**TG 20:5_32:1**

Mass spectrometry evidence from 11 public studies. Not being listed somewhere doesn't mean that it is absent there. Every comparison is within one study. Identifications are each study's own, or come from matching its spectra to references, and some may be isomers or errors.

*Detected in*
• blood plasma (Homo sapiens)	3 studies
• liver (Mus musculus)	2 studies
• blood serum (Homo sapiens)	1 study
• umbilical cord blood plasma (Homo sapiens)	1 study
• MCF-7 cells (Homo sapiens)	1 study
• T-47D cells (Homo sapiens)	1 study
• A549 cells (Homo sapiens)	1 study
• liver tumor (Mus musculus)	1 study

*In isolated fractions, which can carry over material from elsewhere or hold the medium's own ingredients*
• SH-SY5Y cells, endolysosomes (Homo sapiens)	1 study

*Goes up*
• TLR4 ligand (48 h) vs no ligand, both preloaded with acetylated LDL — bone marrow-derived macrophages from male C57BL/6J mice — quantified only in TLR4 + AcLDL (n=4)
• high fat diet vs control diet, both PBS injected — liver of adult male C57BL/6N mice — 5.4-fold (n=4)
• giredestrant (1 nM, 7 days) vs DMSO — human MCF-7 breast cancer cells — 2.6-fold (n=4)
• giredestrant plus palbociclib (7 days) vs DMSO — human MCF-7 breast cancer cells — 3.7-fold (n=4)